## VHT1 (Vitamin H transporter), Saccharomyces cerevisiae [P53241]

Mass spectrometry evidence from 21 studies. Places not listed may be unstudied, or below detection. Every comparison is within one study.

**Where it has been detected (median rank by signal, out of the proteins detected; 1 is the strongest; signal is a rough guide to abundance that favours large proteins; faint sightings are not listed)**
• cultured cells	#1600 of 3800 (13 studies, middle half 1300 to 2000)

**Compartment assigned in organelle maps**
• plasma membrane	yeast cells

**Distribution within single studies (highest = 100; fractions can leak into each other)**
• fractions of cultured cells: ER membranes, Rtn1 immunoisolation 100, carbonate-washed membranes 88, crude membranes 40, whole 12

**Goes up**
• clarified lysate of Saccharomyces cerevisiae BY4742 cells from log-phase culture | desiccated and rehydrated soluble fraction vs total lysate | 2.2-fold (n=3)
• Saccharomyces cerevisiae cells | ethanol vs glucose as carbon source, wild type | 13-fold (n=4)
• haploid Saccharomyces cerevisiae cells grown in SCD medium | antimycin A vs no antimycin A, 20 h glucose starvation | 3.3-fold (n=4)

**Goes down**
• wild-type Saccharomyces cerevisiae cells grown in SCD medium | tunicamycin (4 h) vs untreated | quantified only in WT untreated (n=4)
• Saccharomyces cerevisiae chemostat cultures at dilution rate 0.2 per hour | nitrogen limitation (C/N 50) vs carbon limitation | 1.6-fold (n=2)
• Saccharomyces cerevisiae cells | 30 min recovery vs YPE growth, wild type | 1.9-fold (n=3)
• Saccharomyces cerevisiae BY4741 cells | 2 h glycerol at 37°C vs glucose, wild type | quantified only in WT glucose (n=4)
• whole-cell homogenate of Saccharomyces cerevisiae (strain SSY122) cells grown in SCD medium | 2 ug/ml tunicamycin (3 h) vs untreated | quantified only in untreated (n=3)
• haploid Saccharomyces cerevisiae cells grown in SCD medium | glucose starvation in SC medium for 20 h vs exponential growth in glucose medium | 2.1-fold (n=4)
• haploid Saccharomyces cerevisiae cells grown in SCD medium | prior heat shock vs no heat shock, 1 h glucose starvation with antimycin A | 2.9-fold (n=4)
• haploid Saccharomyces cerevisiae cells grown in SCD medium | prior heat shock vs no heat shock, 20 h glucose starvation with antimycin A | 4.5-fold (n=4)

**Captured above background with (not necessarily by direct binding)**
• streptavidin pull-downs of biotinylated proteins from isolated mitochondria of Saccharomyces cerevisiae | intermembrane space APEX vs no APEX, wild type | quantified only in WT IMS-APEX (n=4)